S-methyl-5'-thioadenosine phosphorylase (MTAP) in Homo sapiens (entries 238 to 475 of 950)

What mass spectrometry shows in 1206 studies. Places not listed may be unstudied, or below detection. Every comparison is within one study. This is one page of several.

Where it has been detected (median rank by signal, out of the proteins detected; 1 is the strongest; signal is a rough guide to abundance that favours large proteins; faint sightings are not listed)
  intestine — no. 750 of 2400 (2 studies, 300 to 1200)
  OCI-AML3 cells — no. 990 of 4100 (3 studies, 620 to 1600)
  LM3 cells — no. 1100 of 5300 (1 study)
  MRC-5 cells — no. 1100 of 4700 (2 studies, 410 to 1700)
  prostate cancer cells — no. 1300 of 7100 (3 studies, 1100 to 1300)
  liver metastasis — no. 1300 of 7000 (1 study)
  spleen — no. 890 of 3200 (1 study)
  retinal pigment epithelium — no. 1300 of 7100 (1 study)
  podocytes — no. 810 of 2700 (2 studies, 670 to 950)
  mature monocyte-derived dendritic cells — no. 970 of 3800 (1 study)
  dermal interstitial fluid — no. 560 of 1300 (1 study)
  cancer cell lines — no. 1300 of 6900 (2 studies, 830 to 1800)
  JeKo-1 cells — no. 1200 of 5500 (1 study)
  Huh7 xenograft tumor (Homo sapiens with Mus musculus) — no. 1000 of 4400 (1 study)
  SNU-C5 cells (Homo sapiens with Escherichia coli) — no. 1500 of 9100 (1 study)
  dermal fibroblasts — no. 1200 of 5300 (10 studies, middle half 1100 to 1600)
  naive B cells — no. 910 of 3300 (2 studies, 900 to 920)
  KCNR cells — no. 1500 of 8700 (1 study)
  brown adipocytes — no. 880 of 3100 (1 study)
  A549-ACE2 cells (Homo sapiens with Severe acute respiratory syndrome coronavirus 2) — no. 1100 of 5200 (1 study)
  SIG-M5 cells — no. 1200 of 5800 (1 study)
  VL-17A cells — no. 1300 of 6100 (1 study)
  cervical squamous cell carcinoma cells — no. 1300 of 6300 (1 study)
  anterior lens capsule — no. 1200 of 5500 (1 study)
  kidney endothelial cells — no. 1500 of 8500 (1 study)
  OCI-AML2 cells — no. 1300 of 6100 (1 study)
  H1299 cells — no. 1400 of 7300 (3 studies, 920 to 2100)
  primary hepatocytes — no. 1200 of 5400 (2 studies, 1100 to 1300)
  KG-1a cells — no. 1300 of 6000 (1 study)
  PeTa cells — no. 980 of 3700 (1 study)
  pluripotent stem cells — no. 1200 of 5600 (1 study)
  umbilical vein endothelial cells — no. 1000 of 4100 (6 studies, 540 to 1500)
  coronary artery endothelial cells — no. 1000 of 3900 (4 studies, 670 to 1600)
  Capan-2 cells — no. 800 of 2400 (3 studies, 710 to 1400)
  LOUCY cells — no. 980 of 3600 (1 study)
  amnion — no. 760 of 2100 (1 study)
  left ventricle myocardium — no. 860 of 2700 (2 studies, 660 to 1100)
  pancreas — no. 1100 of 4500 (5 studies, 1000 to 1300)
  PC-3 cells — no. 1300 of 5800 (10 studies, middle half 940 to 1300)
  SKOV3-IP1 cells — no. 1300 of 6300 (1 study)
  patient-derived tumoroids — no. 1400 of 6600 (1 study)
  HepAD38 cells — no. 1100 of 4400 (1 study)
  WaGa cells (Homo sapiens with Merkel cell polyomavirus) — no. 1100 of 4200 (1 study)
  LUHMES cells — no. 1200 of 4700 (2 studies, 1100 to 1200)
  intermediate monocytes — no. 1100 of 4100 (1 study)
  head and neck squamous cell carcinoma tumor — no. 1600 of 9200 (1 study)
  renal proximal tubular epithelial cells — no. 1500 of 7500 (1 study)
  glioma stem cells — no. 1400 of 7000 (3 studies, 1100 to 2100)
  HaCaT cells — no. 1100 of 3900 (7 studies, 540 to 1700)
  embryonic stem cells — no. 1400 of 7100 (6 studies, 960 to 2800)
  renal proximal tubular epithelial cells (Homo sapiens with BK polyomavirus) — no. 1500 of 7500 (1 study)
  SNU-C5 cells — no. 1500 of 8000 (1 study)
  peripheral blood mononuclear cells — no. 1300 of 5900 (5 studies, 760 to 1800)
  bronchoalveolar lavage fluid — no. 740 of 1900 (4 studies, 550 to 1200)
  KARPAS-45 cells — no. 990 of 3400 (1 study)
  2-cell embryo — no. 1300 of 6100 (1 study)
  kidney organoids — no. 1100 of 3800 (2 studies, 780 to 1300)
  HGEK-16 gingival keratinocytes (Homo sapiens with Aggregatibacter aphrophilus with Aggregatibacter actinomycetemcomitans) — no. 990 of 3300 (1 study)
  HEK293A cells — no. 1100 of 4400 (1 study)
  SK-N-SH cells (Homo sapiens with Severe acute respiratory syndrome coronavirus 2) — no. 1200 of 4600 (1 study)
  HUVEC — no. 1400 of 6300 (6 studies, 810 to 1700)
  HEK293 cells — no. 1300 of 5500 (51 studies, middle half 940 to 1600)
  hTERT-BJ-5ta fibroblasts — no. 830 of 2300 (1 study)
  hematopoietic stem cells — no. 1000 of 3500 (1 study)
  GSC456 glioblastoma stem cells — no. 1400 of 7000 (1 study)
  Flp-In 293 cells — no. 1500 of 7700 (1 study)
  BEAS-2B cells — no. 870 of 2500 (3 studies, 400 to 900)
  colon — no. 1100 of 4400 (7 studies, 270 to 1900)
  SH-SY5Y cells — no. 1500 of 7300 (14 studies, middle half 1300 to 1700)
  C1R cells — no. 820 of 2200 (1 study)
  endothelial colony forming cells — no. 1600 of 8300 (1 study)
  mammary gland — no. 540 of 950 (1 study)
  SGBS preadipocytes — no. 890 of 2600 (1 study)
  T47D cells — no. 1100 of 4300 (8 studies, middle half 990 to 1500)
  trophoblast stem cells — no. 1300 of 5200 (2 studies, 880 to 1600)
  SD-1 cells — no. 1300 of 5700 (1 study)
  CD4+ T cells — no. 1500 of 7700 (3 studies, 950 to 4000)
  MDA-MB-415 cells — no. 1100 of 4000 (1 study)
  SeAx cells — no. 1000 of 3500 (1 study)
  Huh7 cells (Homo sapiens with Severe acute respiratory syndrome coronavirus 2) — no. 1300 of 5900 (2 studies, 780 to 1900)
  brainstem — no. 1100 of 4000 (1 study)
  hCMEC/D3 cells — no. 1300 of 5500 (2 studies, 1000 to 1600)
  glioblastoma cells — no. 1400 of 6400 (5 studies, 590 to 3100)
  HepG2 cells — no. 1300 of 5800 (21 studies, middle half 1000 to 1800)
  bone marrow mesenchymal progenitor cells — no. 1000 of 3500 (1 study)
  aqueous humor — no. 460 of 700 (1 study)
  tumor pericytes — no. 1300 of 5600 (1 study)
  kidney tubular epithelial cells — no. 1700 of 9200 (1 study)
  BT-20 cells — no. 1400 of 6000 (2 studies, 650 to 2100)
  HL-60 cells — no. 1200 of 4600 (6 studies, 680 to 2200)
  stem cell-derived cerebral organoids — no. 1300 of 5600 (1 study)
  T cells — no. 1100 of 3900 (6 studies, 700 to 1400)
  HFFF-TERT fibroblasts (Homo sapiens with Human betaherpesvirus 5) — no. 1500 of 7000 (2 studies, 1300 to 1600)
  astrocytes — no. 1100 of 4000 (3 studies, 880 to 2000)
  22Rv1 cells — no. 1300 of 5100 (9 studies, middle half 870 to 1600)
  blood outgrowth endothelial cells — no. 1600 of 8300 (1 study)
  conventional CD4+ T cells — no. 980 of 3000 (1 study)
  blood — no. 810 of 2100 (2 studies, 480 to 1100)
  cerebral organoids — no. 1400 of 5700 (8 studies, middle half 1100 to 1600)
  CD34+ hematopoietic stem/progenitor cells — no. 1500 of 7000 (1 study)
  T-REx-293 cells — no. 1500 of 7100 (2 studies, 1300 to 1800)
  HK-2 cells — no. 1200 of 4600 (2 studies, 380 to 2100)
  blood neutrophils — no. 1100 of 4000 (7 studies, 570 to 1900)
  iPSC-derived retinal pigment epithelium — no. 1600 of 7600 (1 study)
  ARPE-19 cells — no. 1500 of 6600 (2 studies, 1200 to 1700)
  A673 cells — no. 1400 of 5900 (2 studies)
  endothelial cells — no. 1200 of 4300 (1 study)
  iPSC-derived macrophages — no. 1200 of 4500 (4 studies, 630 to 1400)
  ovary — no. 1100 of 3600 (2 studies, 760 to 1400)
  RPTEC/TERT1 cells — no. 1000 of 3300 (2 studies, 760 to 1300)
  bone marrow reticulocytes — no. 750 of 1700 (1 study)
  SQ20B cells — no. 1000 of 3200 (1 study)
  HGEK-16 gingival keratinocytes (Homo sapiens with Aggregatibacter aphrophilus) — no. 1000 of 3300 (1 study)
  osteoblasts — no. 1500 of 7100 (1 study)
  monocyte-derived macrophages — no. 1300 of 5000 (6 studies, 790 to 1700)
  adipose-derived stem cells — no. 1000 of 3100 (1 study)
  thymus — no. 1000 of 3100 (1 study)
  alveolar type 2 epithelial cells — no. 920 of 2600 (1 study)
  mitral valve — no. 990 of 3000 (1 study)
  HFF-1 cells — no. 1200 of 4700 (4 studies, 750 to 1700)
  adrenal medulla — no. 900 of 2400 (1 study)
  iPSC-derived cardiomyocyte differentiation culture — no. 1200 of 4400 (1 study)
  prostate — no. 920 of 2500 (3 studies, 180 to 2300)
  HAP1 cells — no. 1500 of 7000 (12 studies, middle half 1400 to 2100)
  cancer-associated fibroblasts — no. 1500 of 6700 (2 studies, 1400 to 1600)
  AML blasts — no. 1400 of 5800 (2 studies, 1100 to 1600)
  CD34+ bone marrow cells — no. 1200 of 4100 (1 study)
  LNCaP cells — no. 1300 of 5000 (8 studies, middle half 920 to 1400)
  NCI-H2030 cells — no. 1400 of 5600 (2 studies, 920 to 1800)
  SW1990 cells — no. 1500 of 7000 (1 study)
  B cells — no. 990 of 2900 (3 studies, 920 to 1000)
  EBC-1 cells — no. 1600 of 7100 (1 study)
  aortic endothelial cells — no. 1400 of 6100 (2 studies, 1400 to 1500)
  peripheral blood leukemia cells — no. 1400 of 5600 (3 studies, 1100 to 1900)
  iPSC-derived neurons — no. 1500 of 6800 (6 studies, 600 to 2400)
  U937 cells — no. 1400 of 5800 (5 studies, 860 to 2500)
  myoblasts — no. 960 of 2700 (2 studies, 760 to 1200)
  MEG-01 cells — no. 1600 of 7300 (2 studies, 950 to 2200)
  blastocyst — no. 1400 of 5800 (1 study)
  A2780 cells — no. 1500 of 6100 (4 studies, 470 to 2000)
  liver sinusoidal endothelial cells — no. 1500 of 6800 (1 study)
  iPS cells — no. 1200 of 3800 (4 studies, 1100 to 1300)
  skeletal muscle myotubes — no. 1100 of 3400 (2 studies, 1000 to 1100)
  cardiac organoids — no. 1400 of 5200 (2 studies, 1300 to 1500)
  heart left ventricle — no. 1200 of 4300 (4 studies, 920 to 1400)
  SUP-T1 cells — no. 970 of 2700 (2 studies, 800 to 1100)
  esophagus — no. 1300 of 4600 (4 studies, 1000 to 2000)
  coronary artery — no. 560 of 880 (1 study)
  trophectoderm stem cells — no. 1000 of 3000 (1 study)
  MDA-MB-468 cells — no. 1400 of 5600 (5 studies, 1100 to 2800)
  DKFZ-BT66 cells — no. 1400 of 5700 (1 study)
  SCC13 cells — no. 1300 of 4400 (1 study)
  ALL-SIL cells — no. 1100 of 3300 (1 study)
  liver endothelial cells — no. 1700 of 8400 (1 study)
  HCT-15 cells — no. 1500 of 5900 (2 studies, 1400 to 1500)
  293T cells — no. 1400 of 5400 (2 studies, 1100 to 1700)
  JSQ-3 cells — no. 1100 of 3300 (1 study)
  bone marrow leukemic blasts — no. 890 of 2200 (1 study)
  T2 cells — no. 1300 of 4700 (1 study)
  iPSC-derived midbrain dopaminergic neurons — no. 1600 of 6800 (2 studies, 1200 to 2000)
  Huh1 cells — no. 1500 of 5900 (2 studies, 1400 to 1500)
  ocular surface — no. 760 of 1600 (1 study)
  OCI-AML5 cells — no. 1500 of 5900 (1 study)
  trophectoderm-like cells — no. 1800 of 8600 (1 study)
  NCI-H660 cells — no. 1900 of 9500 (1 study)
  iPSC-derived astrocytes — no. 1600 of 6900 (3 studies, 1100 to 1700)
  adipocytes — no. 1200 of 3700 (2 studies, 810 to 1500)
  pancreatic β-like cell spheroids — no. 940 of 2400 (1 study)
  olfactory mucosa — no. 1100 of 3300 (1 study)
  neural stem cell spheroids — no. 990 of 2600 (1 study)
  T24 cells — no. 1300 of 4400 (4 studies, 450 to 1800)
  paraganglioma — no. 1100 of 3500 (1 study)
  KM12 cells — no. 1400 of 5500 (2 studies, 1000 to 1800)
  stem cell-derived islets — no. 1300 of 4700 (1 study)
  internal thoracic artery endothelial cells — no. 1100 of 3000 (1 study)
  cardiac fibroblasts — no. 1100 of 3200 (2 studies, 950 to 1200)
  ovarian carcinoma — no. 1300 of 4400 (1 study)
  brain microvascular endothelial cells — no. 1400 of 4900 (5 studies, 980 to 2100)
  iPSC-derived cardiomyocytes — no. 1500 of 6000 (7 studies, 1100 to 3100)
  iPSC-derived myoblasts — no. 1500 of 5700 (1 study)
  NIH:OVCAR-3 cells — no. 1400 of 4900 (1 study)
  iPSC-derived astrocytes (Homo sapiens with JC polyomavirus) — no. 1700 of 7600 (1 study)
  skin tumor — no. 1600 of 6500 (1 study)
  breast — no. 1000 of 2600 (5 studies, 620 to 1700)
  neutrophils — no. 1100 of 3100 (4 studies, 990 to 1200)
  hepatocytes — no. 1200 of 3500 (7 studies, 980 to 2400)
  BE(2)-C cells — no. 1500 of 5400 (2 studies, 1200 to 1800)
  stem cell-derived cardiomyocyte aggregates — no. 1200 of 4000 (1 study)
  differentiated neural progenitor cells — no. 1500 of 5900 (1 study)
  LX-2 cells — no. 1700 of 7300 (2 studies, 1300 to 2100)
  exocrine pancreas parenchyma — no. 980 of 2500 (1 study)
  neural stem cells — no. 1800 of 8400 (2 studies, 1500 to 2100)
  oral squamous cell carcinoma — no. 1300 of 4600 (1 study)
  Patu-T cells — no. 1000 of 2800 (1 study)
  293T cells (Homo sapiens with Severe acute respiratory syndrome coronavirus 2) — no. 1700 of 7600 (1 study)
  bone marrow plasma cells — no. 1400 of 4900 (2 studies, 790 to 2000)
  nasal mucosa — no. 1300 of 4000 (1 study)
  SNU-423 cells — no. 1600 of 6600 (1 study)
  HFF-1 cells (Homo sapiens with Human betaherpesvirus 5) — no. 1400 of 5100 (1 study)
  dental pulp — no. 590 of 870 (1 study)
  HGEK-16 gingival keratinocytes — no. 1100 of 3100 (1 study)
  colon organoids — no. 1200 of 3300 (3 studies, 860 to 1700)
  UMRC-2 cells — no. 990 of 2400 (1 study)
  skull — no. 1300 of 4200 (2 studies, 680 to 1900)
  AC16 cells — no. 1600 of 6500 (2 studies, 1100 to 2200)
  UPMM2 cells — no. 1100 of 3000 (1 study)
  CD8+ CAR-T cells — no. 1600 of 6400 (1 study)
  pleura — no. 1500 of 5500 (1 study)
  TIG-3 cells — no. 1700 of 6700 (1 study)
  platelets — no. 1200 of 3500 (5 studies, 900 to 2100)
  occipital cortex — no. 1300 of 3800 (1 study)
  kidney cortex — no. 1400 of 4600 (2 studies, 1300 to 1500)
  aortic valve — no. 1300 of 3800 (1 study)
  92-1 cells — no. 1100 of 2900 (1 study)
  gingival fibroblasts (Homo sapiens with Human alphaherpesvirus 1) — no. 1500 of 5200 (1 study)
  foreskin fibroblasts — no. 1100 of 3000 (3 studies, 840 to 2800)
  left ventricle — no. 1500 of 5000 (5 studies, 990 to 2400)
  liver — no. 1400 of 4700 (19 studies, middle half 1200 to 1900)
  esophageal epithelium — no. 1000 of 2500 (1 study)
  skeletal muscle — no. 1100 of 2700 (9 studies, middle half 730 to 1400)
  thyroid — no. 900 of 1900 (3 studies, 740 to 1200)
  germinal vesicle oocytes — no. 1600 of 6000 (1 study)
  macrophages — no. 1300 of 3900 (1 study)
  pericytes — no. 1700 of 6500 (1 study)
  GP2d cells — no. 1600 of 6200 (1 study)
  double-positive cells — no. 1600 of 5800 (1 study)
  SK-OV-3 cells — no. 1300 of 3900 (4 studies, 810 to 1900)
  regulatory T cells — no. 1200 of 3100 (1 study)
  786-O cells — no. 910 of 1900 (2 studies, 580 to 1200)
  adrenal gland — no. 1700 of 6300 (3 studies, 710 to 3200)
  heart — no. 1400 of 4200 (3 studies, 550 to 2200)
  KMS-34 cells — no. 1400 of 4700 (1 study)
  skin — no. 1200 of 3400 (9 studies, middle half 820 to 1600)
  H441 cells — no. 1800 of 7700 (2 studies, 1800 to 1900)
  surgical drain fluid — no. 860 of 1700 (1 study)
  myoblasts (Homo sapiens with Zika virus) — no. 1200 of 3300 (1 study)
  SiHa cells (Homo sapiens with Human papillomavirus type 16) — no. 1300 of 3900 (1 study)
  RCC4 cells — no. 1700 of 6300 (1 study)